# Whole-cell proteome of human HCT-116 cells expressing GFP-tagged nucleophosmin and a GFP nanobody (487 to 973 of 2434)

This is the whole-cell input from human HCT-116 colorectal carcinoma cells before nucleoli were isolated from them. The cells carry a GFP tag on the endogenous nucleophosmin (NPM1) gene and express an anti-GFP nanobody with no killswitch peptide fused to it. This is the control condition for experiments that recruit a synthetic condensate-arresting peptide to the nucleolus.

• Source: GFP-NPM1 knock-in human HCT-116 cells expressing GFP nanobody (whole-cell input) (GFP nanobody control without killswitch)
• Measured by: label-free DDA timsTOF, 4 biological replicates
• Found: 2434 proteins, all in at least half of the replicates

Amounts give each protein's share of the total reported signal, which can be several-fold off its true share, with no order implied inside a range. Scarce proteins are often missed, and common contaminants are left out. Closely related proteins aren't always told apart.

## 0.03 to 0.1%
Apoptotic chromatin condensation inducer in the nucleus (ACIN1); ATP-citrate synthase (ACLY); Double-stranded RNA-specific adenosine deaminase (ADAR); A-kinase anchor protein 8 (AKAP8); Apoptosis inhibitor 5 (API5); Coatomer subunit delta (ARCN1); Sodium/potassium-transporting ATPase subunit alpha-1 (ATP1A1); ATPase inhibitor, mitochondrial (ATP5IF1); ATP synthase peripheral stalk subunit F6, mitochondrial (ATP5PF); ATP synthase peripheral stalk subunit OSCP, mitochondrial (ATP5PO); V-type proton ATPase subunit G 1 (ATP6V1G1); BAG family molecular chaperone regulator 2 (BAG2); Cullin-associated NEDD8-dissociated protein 1 (CAND1); Cell cycle and apoptosis regulator protein 2 (CCAR2); Coiled-coil domain-containing protein 86 (CCDC86).
Cell division control protein 42 homolog (CDC42); MICOS complex subunit MIC19 (CHCHD3); Chromodomain-helicase-DNA-binding protein 4 (CHD4); CDGSH iron-sulfur domain-containing protein 1 (CISD1); Protein canopy homolog 3 (CNPY3); Cytochrome c oxidase subunit 7A2, mitochondrial (COX7A2); Citrate synthase, mitochondrial (CS); Cleavage stimulation factor subunit 2 (CSTF2); Cleavage stimulation factor subunit 3 (CSTF3); D-dopachrome decarboxylase (DDT/DDTL); Probable ATP-dependent RNA helicase DDX17 (DDX17); Probable ATP-dependent RNA helicase DDX46 (DDX46); H/ACA ribonucleoprotein complex subunit DKC1 (DKC1); DnaJ homolog subfamily C member 8 (DNAJC8); Cytoplasmic dynein 1 light intermediate chain 1 (DYNC1LI1).
Eukaryotic translation initiation factor 1A, X-chromosomal (EIF1AX/EIF1AY); Eukaryotic translation initiation factor 2 subunit 1 (EIF2S1); Eukaryotic translation initiation factor 3 subunit C (EIF3C/EIF3CL); Eukaryotic translation initiation factor 3 subunit I (EIF3I); Protein enabled homolog (ENAH); Band 4.1-like protein 2 (EPB41L2); Electron transfer flavoprotein subunit alpha, mitochondrial (ETFA); Electron transfer flavoprotein subunit beta (ETFB); Exosome complex component 10 (EXOSC10); FAS-associated factor 2 (FAF2); Fatty acid synthase (FASN); Pre-mRNA 3'-end-processing factor FIP1 (FIP1L1); FK506-binding protein 15 (FKBP15); Peptidyl-prolyl cis-trans isomerase FKBP1A (FKBP1A); Peptidyl-prolyl cis-trans isomerase FKBP3 (FKBP3).
Ras GTPase-activating protein-binding protein 2 (G3BP2); Glutamine amidotransferase-like class 1 domain-containing protein 3, mitochondrial (GATD3); Glutaminase kidney isoform, mitochondrial (GLS); Golgi reassembly-stacking protein 2 (GORASP2); General transcription factor IIF subunit 1 (GTF2F1); General transcription factor II-I (GTF2I); Histidine--tRNA ligase, cytoplasmic (HARS1); HBS1-like protein (HBS1L); Protein HEXIM1 (HEXIM1); Heterogeneous nuclear ribonucleoprotein A0 (HNRNPA0); Heterogeneous nuclear ribonucleoprotein R (HNRNPR); Heat shock 70 kDa protein 6 (HSPA6); 17S U2 SnRNP complex component HTATSF1 (HTATSF1); MICOS complex subunit MIC60 (IMMT); Integrin beta-1 (ITGB1).
Galectin-3 (LGALS3); Leucine-rich repeat flightless-interacting protein 1 (LRRFIP1); Small ribosomal subunit protein mS35 (MRPS35); Metastasis-associated protein MTA2 (MTA2); S-methyl-5'-thioadenosine phosphorylase (MTAP); c-Myc-binding protein (MYCBP); N-alpha-acetyltransferase 10 (NAA10); RNA cytidine acetyltransferase (NAT10); NADH dehydrogenase [ubiquinone] 1 alpha subcomplex assembly factor 2 (NDUFAF2); Glycylpeptide N-tetradecanoyltransferase 1 (NMT1); Nucleolar protein 58 (NOP58); Nitric oxide synthase-interacting protein (NOSIP); Nuclear mitotic apparatus protein 1 (NUMA1); Nuclear pore glycoprotein p62 (NUP62); Nuclear transport factor 2 (NUTF2).
Obg-like ATPase 1 (OLA1); Protein-L-isoaspartate(D-aspartate) O-methyltransferase (PCMT1); PDZ and LIM domain protein 1 (PDLIM1); Prefoldin subunit 6 (PFDN6); Membrane-associated progesterone receptor component 1 (PGRMC1); 14 kDa phosphohistidine phosphatase (PHPT1); Polymerase delta-interacting protein 3 (POLDIP3); Protein phosphatase 1G (PPM1G); Polyglutamine-binding protein 1 (PQBP1); Pre-mRNA-processing factor 6 (PRPF6); Pre-mRNA-processing-splicing factor 8 (PRPF8); Proteasome subunit alpha type-7 (PSMA7); Proteasome subunit beta type-1 (PSMB1); 26S proteasome regulatory subunit 6B (PSMC4); 26S proteasome non-ATPase regulatory subunit 12 (PSMD12).
Prostaglandin E synthase 3 (PTGES3); Pyrroline-5-carboxylate reductase 1, mitochondrial (PYCR1); Pyrroline-5-carboxylate reductase 2 (PYCR2); Glycogen phosphorylase, liver form (PYGL); Partner of Y14 and mago (PYM1); Ras-related protein Rab-1A (RAB1A); Small ribosomal subunit protein RACK1 (RACK1); RNA-binding protein Raly (RALY); Ran GTPase-activating protein 1 (RANGAP1); Ribonucleoprotein PTB-binding 1 (RAVER1); RNA-binding protein 14 (RBM14); Regulator of chromosome condensation (RCC1); Protein RCC2 (RCC2); Radixin (RDX); RNA polymerase II-associated protein 3 (RPAP3).
Large ribosomal subunit protein eL34 (RPL34); Large ribosomal subunit protein eL33 (RPL35A); Dolichyl-diphosphooligosaccharide--protein glycosyltransferase subunit 1 (RPN1); Regulation of nuclear pre-mRNA domain-containing protein 1B (RPRD1B); Small ribosomal subunit protein uS15 (RPS13); Ribosome-binding protein 1 (RRBP1); Ribosomal RNA processing protein 1 homolog B (RRP1B); Protein S100-A13 (S100A13); Histone deacetylase complex subunit SAP18 (SAP18); U4/U6.U5 tri-snRNP-associated protein 1 (SART1); Septin-7 (SEPTIN7); Splicing factor 3A subunit 3 (SF3A3); Splicing factor 3B subunit 4 (SF3B4); 14-3-3 protein sigma (SFN); Serine hydroxymethyltransferase, mitochondrial (SHMT2).
Monocarboxylate transporter 1 (SLC16A1); Sodium-coupled neutral amino acid symporter 2 (SLC38A2); Amino acid transporter heavy chain SLC3A2 (SLC3A2); Small acidic protein (SMAP); SWI/SNF-related matrix-associated actin-dependent regulator of chromatin subfamily A member 5 (SMARCA5); SWI/SNF complex subunit SMARCC1 (SMARCC1); Survival of motor neuron-related-splicing factor 30 (SMNDC1); U1 small nuclear ribonucleoprotein 70 kDa (SNRNP70); Small nuclear ribonucleoprotein G (SNRPG/SNRPGP15); SNW domain-containing protein 1 (SNW1); Superoxide dismutase [Mn], mitochondrial (SOD2); Signal recognition particle subunit SRP72 (SRP72); Serrate RNA effector molecule homolog (SRRT); Serine/arginine-rich splicing factor 11 (SRSF11); Serine/arginine-rich splicing factor 9 (SRSF9).
Double-stranded RNA-binding protein Staufen homolog 1 (STAU1); Serine/threonine-protein kinase 26 (STK26); TAR DNA-binding protein 43 (TARDBP); Treacle protein (TCOF1); Talin-1 (TLN1); Mitochondrial import receptor subunit TOM20 homolog (TOMM20); Nucleoprotein TPR (TPR); Gamma-taxilin (TXLNG); Thioredoxin, mitochondrial (TXN2); Thioredoxin domain-containing protein 17 (TXNDC17); Thioredoxin domain-containing protein 5 (TXNDC5); Splicing factor U2AF 65 kDa subunit (U2AF2); U2 snRNP-associated SURP motif-containing protein (U2SURP); Ubiquitin-associated protein 2 (UBAP2); Ubiquitin-conjugating enzyme E2 L3 (UBE2L3).
Regulator of nonsense transcripts 1 (UPF1); Ubiquitin carboxyl-terminal hydrolase 10 (USP10); Valine--tRNA ligase (VARS1); Synaptic vesicle membrane protein VAT-1 homolog (VAT1); Non-selective voltage-gated ion channel VDAC1 (VDAC1); Vacuolar protein sorting-associated protein VTA1 homolog (VTA1); Tryptophan--tRNA ligase, cytoplasmic (WARS1); WD repeat-containing protein 43 (WDR43).

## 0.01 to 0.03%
ATP-binding cassette sub-family E member 1 (ABCE1); Medium-chain specific acyl-CoA dehydrogenase, mitochondrial (ACADM); Alpha-centractin (ACTR1A); Activity-dependent neuroprotector homeobox protein (ADNP); Proteasomal ubiquitin receptor ADRM1 (ADRM1); Arf-GAP domain and FG repeat-containing protein 1 (AGFG1); Alkyldihydroxyacetonephosphate synthase, peroxisomal (AGPS); Apoptosis-inducing factor 1, mitochondrial (AIFM1).
Aminoacyl tRNA synthase complex-interacting multifunctional protein 1 (AIMP1); Acidic leucine-rich nuclear phosphoprotein 32 family member B (ANP32B); Acidic leucine-rich nuclear phosphoprotein 32 family member E (ANP32E); Arfaptin-1 (ARFIP1); Rho GTPase-activating protein 18 (ARHGAP18); Actin-related protein 2/3 complex subunit 1B (ARPC1B); cAMP-regulated phosphoprotein 19 (ARPP19); ATP synthase F(0) complex subunit e, mitochondrial (ATP5ME).
ATP synthase F(0) complex subunit k, mitochondrial (ATP5MK); BAG family molecular chaperone regulator 3 (BAG3); Large proline-rich protein BAG6 (BAG6); BRCA2 and CDKN1A-interacting protein (BCCIP); BolA-like protein 2 (BOLA2); Ribosome biogenesis protein BRX1 homolog (BRIX1); Transcription factor BTF3 homolog 4 (BTF3L4); Protein C10 (C12orf57).
Splicing factor C9orf78 (C9orf78); Caldesmon (CALD1); F-actin-capping protein subunit beta (CAPZB); Calpastatin (CAST); Chromobox protein homolog 5 (CBX5); Coiled-coil domain-containing protein 12 (CCDC12); PAT complex subunit CCDC47 (CCDC47); Cyclin-dependent kinase 1 (CDK1).
Mitochondrial intermembrane space import and assembly protein 40 (CHCHD4); Calcium homeostasis endoplasmic reticulum protein (CHERP); Charged multivesicular body protein 4b (CHMP4B); Charged multivesicular body protein 5 (CHMP5); Chromatin target of PRMT1 protein (CHTOP); Cytoskeleton-associated protein 5 (CKAP5); ATP-dependent Clp protease proteolytic subunit, mitochondrial (CLPP); Clathrin light chain B (CLTB).
UMP-CMP kinase (CMPK1); Protein canopy homolog 2 (CNPY2); Coatomer subunit alpha (COPA); Coatomer subunit beta' (COPB2); COP9 signalosome complex subunit 3 (COPS3); Coronin-1B (CORO1B); Coronin-1C (CORO1C); Coactosin-like protein (COTL1).
Cysteine-rich protein 1 (CRIP1); Cold shock domain-containing protein E1 (CSDE1); Cystatin-B (CSTB); Beta-catenin-like protein 1 (CTNNBL1); Spliceosome-associated protein CWC15 homolog (CWC15); Aspartate--tRNA ligase, cytoplasmic (DARS1); DAZ-associated protein 1 (DAZAP1); Drebrin-like protein (DBNL).
Dolichyl-diphosphooligosaccharide--protein glycosyltransferase 48 kDa subunit (DDOST); ATP-dependent RNA helicase DDX1 (DDX1); ATP-dependent RNA helicase DDX19A (DDX19A/DDX19B); Probable ATP-dependent RNA helicase DDX23 (DDX23); ATP-dependent RNA helicase DDX39A (DDX39A); Protein DEK (DEK); Density-regulated protein (DENR); DNA fragmentation factor subunit alpha (DFFA).
Dehydrogenase/reductase SDR family member 2, mitochondrial (DHRS2); Dihydrolipoyllysine-residue acetyltransferase component of pyruvate dehydrogenase complex, mitochondrial (DLAT); Dihydrolipoyllysine-residue succinyltransferase component of 2-oxoglutarate dehydrogenase complex, mitochondrial (DLST); DnaJ homolog subfamily B member 11 (DNAJB11); DnaJ homolog subfamily C member 7 (DNAJC7); DnaJ homolog subfamily C member 9 (DNAJC9); DNA (cytosine-5)-methyltransferase 1 (DNMT1); Deoxynucleotidyltransferase terminal-interacting protein 2 (DNTTIP2).
Desmoglein-2 (DSG2); Dynein light chain roadblock-type 1 (DYNLRB1); Probable rRNA-processing protein EBP2 (EBNA1BP2); Enhancer of mRNA-decapping protein 4 (EDC4); EF-hand domain-containing protein D2 (EFHD2); 116 kDa U5 small nuclear ribonucleoprotein component (EFTUD2); Eukaryotic translation initiation factor 2A (EIF2A); Translation initiation factor eIF2B subunit delta (EIF2B4).
Eukaryotic translation initiation factor 3 subunit D (EIF3D); Eukaryotic translation initiation factor 3 subunit E (EIF3E); Eukaryotic translation initiation factor 3 subunit H (EIF3H); Eukaryotic translation initiation factor 4 gamma 2 (EIF4G2); Eukaryotic translation initiation factor 5 (EIF5); Zinc phosphodiesterase ELAC protein 2 (ELAC2); ELAV-like protein 1 (ELAVL1); Elongin-B (ELOB).
Elongin-C (ELOC); Alpha-endosulfine (ENSA); Transcription and mRNA export factor ENY2 (ENY2); E1A-binding protein p400 (EP400); Protein 4.1 (EPB41); ELKS/Rab6-interacting/CAST family member 1 (ERC1); Eukaryotic peptide chain release factor subunit 1 (ETF1); Exosome complex component RRP40 (EXOSC3).
Constitutive coactivator of PPAR-gamma-like protein 1 (FAM120A); FLYWCH family member 2 (FLYWCH2); Forkhead box protein K2 (FOXK2); pre-rRNA 2'-O-ribose RNA methyltransferase FTSJ3 (FTSJ3); Far upstream element-binding protein 3 (FUBP3); Glycine--tRNA ligase (GARS1); Rab GDP dissociation inhibitor beta (GDI2); ATPase GET3 (GET3).
GRB10-interacting GYF protein 2 (GIGYF2); Glutamate dehydrogenase 1, mitochondrial (GLUD1/GLUD2); Aspartate aminotransferase, cytoplasmic (GOT1); G-patch domain and KOW motifs-containing protein (GPKOW); General transcription factor IIF subunit 2 (GTF2F2); GTP-binding protein 4 (GTPBP4); Histone H1.10 (H1-10); Host cell factor 1 (HCFC1).
3-hydroxyisobutyrate dehydrogenase, mitochondrial (HIBADH); Adenosine 5'-monophosphoramidase HINT2 (HINT2); HLA class I histocompatibility antigen, A alpha chain (HLA-A); High mobility group protein HMGI-C (HMGA2); Non-histone chromosomal protein HMG-17 (HMGN2); High mobility group nucleosome-binding domain-containing protein 5 (HMGN5); Heme oxygenase 2 (HMOX2); Heterogeneous nuclear ribonucleoprotein H3 (HNRNPH3).
Heat shock 70 kDa protein 4L (HSPA4L); Isocitrate dehydrogenase [NAD] subunit alpha, mitochondrial (IDH3A); Immunoglobulin-binding protein 1 (IGBP1); Protein Red (IK); Integrin-linked kinase-associated serine/threonine phosphatase 2C (ILKAP); Inositol monophosphatase 1 (IMPA1); Importin-7 (IPO7); Interferon regulatory factor 2-binding protein 2 (IRF2BP2).
Lysine-specific demethylase 3B (KDM3B); Keratin, type I cytoskeletal 19 (KRT19); Kinectin (KTN1); Lysosome-associated membrane glycoprotein 1 (LAMP1); La-related protein 1 (LARP1); Protein LLP homolog (LLPH); Protein LSM14 homolog A (LSM14A); U6 snRNA-associated Sm-like protein LSm3 (LSM3).
U6 snRNA-associated Sm-like protein LSm7 (LSM7); Melanoma-associated antigen B2 (MAGEB2); Melanoma-associated antigen D2 (MAGED2); Microtubule-associated protein tau (MAPT); Mitochondrial antiviral-signaling protein (MAVS); Muscleblind-like protein 1 (MBNL1); DNA replication licensing factor MCM2 (MCM2); Microfibrillar-associated protein 1 (MFAP1).
U3 small nucleolar ribonucleoprotein protein MPP10 (MPHOSPH10); DNA mismatch repair protein Msh6 (MSH6); RNA-binding protein Musashi homolog 2 (MSI2); C-1-tetrahydrofolate synthase, cytoplasmic (MTHFD1); Bifunctional methylenetetrahydrofolate dehydrogenase/cyclohydrolase, mitochondrial (MTHFD2); Matrix-remodeling-associated protein 7 (MXRA7); Myb-binding protein 1A (MYBBP1A); Myosin-10 (MYH10).
Myosin-14 (MYH14); Unconventional myosin-IXb (MYO9B); N-alpha-acetyltransferase 15, NatA auxiliary subunit (NAA15); N-alpha-acetyltransferase 50 (NAA50); Nuclear receptor coactivator 5 (NCOA5); NADH dehydrogenase [ubiquinone] 1 alpha subcomplex subunit 5 (NDUFA5); Negative elongation factor A (NELFA); Negative elongation factor E (NELFE).
NF-kappa-B-repressing factor (NKRF); H/ACA ribonucleoprotein complex subunit 3 (NOP10); Nucleolar protein 14 (NOP14); Nucleolar protein 16 (NOP16); Nucleolar protein 56 (NOP56); Nucleoplasmin-3 (NPM3); Ribosome biogenesis protein NSA2 homolog (NSA2); Nucleobindin-1 (NUCB1).
Nuclear ubiquitous casein and cyclin-dependent kinase substrate 1 (NUCKS1); NudC domain-containing protein 2 (NUDCD2); ADP-sugar pyrophosphatase (NUDT5); FMR1-interacting protein NUFIP2 (NUFIP2); Nuclear pore complex protein Nup153 (NUP153); Nuclear pore complex protein Nup214 (NUP214); Nucleoporin NUP35 (NUP35); OCIA domain-containing protein 1 (OCIAD1).
Oxysterol-binding protein-related protein 8 (OSBPL8); Polyadenylate-binding protein 4 (PABPC4); Protein kinase C and casein kinase substrate in neurons protein 2 (PACSIN2); Poly(A) polymerase alpha (PAPOLA); Poly(rC)-binding protein 1 (PCBP1); Poly(rC)-binding protein 2 (PCBP2); PEST proteolytic signal-containing nuclear protein (PCNP); Programmed cell death 6-interacting protein (PDCD6IP).
Pyruvate dehydrogenase E1 component subunit beta, mitochondrial (PDHB); PDZ and LIM domain protein 7 (PDLIM7); Prefoldin subunit 1 (PFDN1); ATP-dependent 6-phosphofructokinase, platelet type (PFKP); 6-phosphogluconate dehydrogenase, decarboxylating (PGD); Pyridoxal phosphate homeostasis protein (PLPBP); Pyridoxine-5'-phosphate oxidase (PNPO); DNA polymerase epsilon subunit 3 (POLE3).
DNA-directed RNA polymerase I subunit RPA34 (POLR1G); DNA-directed RNA polymerase II subunit RPB1 (POLR2A); Liprin-beta-1 (PPFIBP1); Protein phosphatase 1 regulatory subunit 12A (PPP1R12A); Serine/threonine-protein phosphatase 2A 65 kDa regulatory subunit A alpha isoform (PPP2R1A); Serine/threonine-protein phosphatase 6 regulatory subunit 3 (PPP6R3); Proline-rich protein PRCC (PRCC); Thioredoxin-dependent peroxide reductase, mitochondrial (PRDX3).
Peroxiredoxin-4 (PRDX4); U4/U6 small nuclear ribonucleoprotein Prp3 (PRPF3); U4/U6 small nuclear ribonucleoprotein Prp4 (PRPF4); Pre-mRNA-processing factor 40 homolog A (PRPF40A); Protein PRRC2A (PRRC2A); Protein PRRC2C (PRRC2C); Proteasome subunit alpha type-2 (PSMA2); 26S proteasome regulatory subunit 6A (PSMC3).
26S proteasome regulatory subunit 8 (PSMC5); 26S proteasome non-ATPase regulatory subunit 6 (PSMD6); Proteasome activator complex subunit 3 (PSME3); Paxillin (PXN); Ras-related protein Rab-11B (RAB11B/RAB11A); Ras-related protein Rab-14 (RAB14); Ran-binding protein 3 (RANBP3); Arginine--tRNA ligase, cytoplasmic (RARS1).
E3 ubiquitin-protein ligase RBBP6 (RBBP6); Splicing factor 45 (RBM17); RNA-binding protein 25 (RBM25); RNA-binding protein 26 (RBM26); RNA-binding protein 28 (RBM28); RNA-binding protein 39 (RBM39); RNA-binding protein 42 (RBM42); E3 ubiquitin-protein ligase RBX1 (RBX1).
Replication factor C subunit 1 (RFC1); Replication factor C subunit 2 (RFC2); 2-iminobutanoate/2-iminopropanoate deaminase (RIDA); Telomere-associated protein RIF1 (RIF1); Replication protein A 70 kDa DNA-binding subunit (RPA1); Replication protein A 14 kDa subunit (RPA3); Ribosomal protein eL22-like (RPL22L1); Dolichyl-diphosphooligosaccharide--protein glycosyltransferase subunit 2 (RPN2).
Ribosomal protein eS27-like (RPS27L); RRP12-like protein (RRP12); RNA-splicing ligase RtcB homolog (RTCB); RuvB-like 2 (RUVBL2); Protein S100-A11 (S100A11); Protein S100-A6 (S100A6); Serine--tRNA ligase, cytoplasmic (SARS1); Spliceosome associated factor 3, U4/U6 recycling protein (SART3).
Protein SCAF11 (SCAF11); SR-related and CTD-associated factor 4 (SCAF4); Secretory carrier-associated membrane protein 1 (SCAMP1); Secretory carrier-associated membrane protein 3 (SCAMP3); Sterol carrier protein 2 (SCP2); Succinate dehydrogenase [ubiquinone] flavoprotein subunit, mitochondrial (SDHA); SEC23-interacting protein (SEC23IP); Protein transport protein Sec61 subunit beta (SEC61B).
Splicing factor 3A subunit 2 (SF3A2); Splicing factor 3B subunit 6 (SF3B6); SH3 domain-binding glutamic acid-rich-like protein 3 (SH3BGRL3); Endophilin-A2 (SH3GL1); Shootin-1 (SHTN1); Solute carrier family 25 member 3 (SLC25A3); ADP/ATP translocase 2 (SLC25A5); ADP/ATP translocase 3 (SLC25A6).
SWI/SNF-related matrix-associated actin-dependent regulator of chromatin subfamily E member 1 (SMARCE1); Structural maintenance of chromosomes protein 1A (SMC1A); Structural maintenance of chromosomes protein 2 (SMC2); Structural maintenance of chromosomes protein 3 (SMC3); Structural maintenance of chromosomes protein 4 (SMC4); Survival motor neuron protein (SMN1); Gamma-synuclein (SNCG); Small nuclear ribonucleoprotein-associated proteins B and B' (SNRPB/SNRPN).
Small nuclear ribonucleoprotein Sm D3 (SNRPD3); Small nuclear ribonucleoprotein E (SNRPE); Sorting nexin-3 (SNX3); Protein SON (SON); Transcription factor Sp1 (SP1); Protein sprouty homolog 4 (SPRY4); Spectrin alpha chain, non-erythrocytic 1 (SPTAN1); Signal recognition particle receptor subunit beta (SRPRB).
Serine/arginine-rich splicing factor 6 (SRSF6); Translocon-associated protein subunit alpha (SSR1); Signal transducing adapter molecule 1 (STAM); Serine-threonine kinase receptor-associated protein (STRAP); Succinate--CoA ligase [ADP/GDP-forming] subunit alpha, mitochondrial (SUCLG1); Protein SGT1 homolog (SUGT1); Small ubiquitin-related modifier 1 (SUMO1); Transcription elongation factor SPT6 (SUPT6H).
Symplekin (SYMPK); Transcription initiation factor TFIID subunit 10 (TAF10); Transaldolase (TALDO1); Transcription elongation factor A protein 1 (TCEA1); Transcription elongation regulator 1 (TCERG1); Very-long-chain enoyl-CoA reductase (TECR); Transcription factor A, mitochondrial (TFAM); Mitochondrial import inner membrane translocase subunit Tim13 (TIMM13).
Mitochondrial import inner membrane translocase subunit TIM44 (TIMM44); Mitochondrial import inner membrane translocase subunit Tim8 A (TIMM8A); Tropomodulin-3 (TMOD3); Thioredoxin-related transmembrane protein 2 (TMX2); Mitochondrial import receptor subunit TOM40 homolog (TOMM40); Mitochondrial import receptor subunit TOM70 (TOMM70); DNA topoisomerase 2-alpha (TOP2A); Torsin-1A-interacting protein 1 (TOR1AIP1).
Torsin-1A-interacting protein 2 (TOR1AIP2); TP53-binding protein 1 (TP53BP1); Targeting protein for Xklp2 (TPX2); Transformer-2 protein homolog beta (TRA2B); Thyroid receptor-interacting protein 6 (TRIP6); Telomerase RNA component interacting RNase (TRIR); Tetratricopeptide repeat protein 1 (TTC1); Tubulin beta-4A chain (TUBB4A).
Twinfilin-1 (TWF1); Ubiquitin-like modifier-activating enzyme 6 (UBA6); SUMO-conjugating enzyme UBC9 (UBE2I); Ubiquitin-conjugating enzyme E2 N (UBE2N/UBE2NL); Ubiquitin-conjugating enzyme E2 variant 2 (UBE2V2); Nucleolar transcription factor 1 (UBTF); UBX domain-containing protein 1 (UBXN1); Ubiquitin-fold modifier 1 (UFM1).
Cytochrome b-c1 complex subunit 7 (UQCRB); General vesicular transport factor p115 (USO1); U3 small nucleolar RNA-associated protein 14 homolog A (UTP14A); Vasodilator-stimulated phosphoprotein (VASP); Prefoldin subunit 3 (VBP1); Non-selective voltage-gated ion channel VDAC2 (VDAC2); WD repeat-containing protein 1 (WDR1); 5'-3' exoribonuclease 2 (XRN2).
Tyrosine--tRNA ligase, cytoplasmic (YARS1); YLP motif-containing protein 1 (YLPM1); YTH domain-containing family protein 3 (YTHDF3); Zinc finger CCCH domain-containing protein 11A (ZC3H11A); Zinc finger CCCH domain-containing protein 14 (ZC3H14); Zinc finger CCCH domain-containing protein 15 (ZC3H15); Zinc finger CCCH domain-containing protein 18 (ZC3H18); Zinc finger CCHC domain-containing protein 8 (ZCCHC8).
Zinc finger Ran-binding domain-containing protein 2 (ZRANB2).